Staphylococcus aureus SAUSA300_0322 (NADH-dependent flavin oxidoreductase, Oye family)

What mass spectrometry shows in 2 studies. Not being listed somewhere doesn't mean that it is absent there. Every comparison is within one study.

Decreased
- 6 µM L15 (5 h) vs DMSO [Staphylococcus aureus USA300 Lac (JE2) cells]: 1.6× (n=4)
- 6 h vs 3 h of growth [cells of Staphylococcus aureus USA300 LAC grown in TSB]: 1.7× (n=4)
- 16 h vs 3 h of growth [cells of Staphylococcus aureus USA300 LAC grown in TSB]: 3.1× (n=4)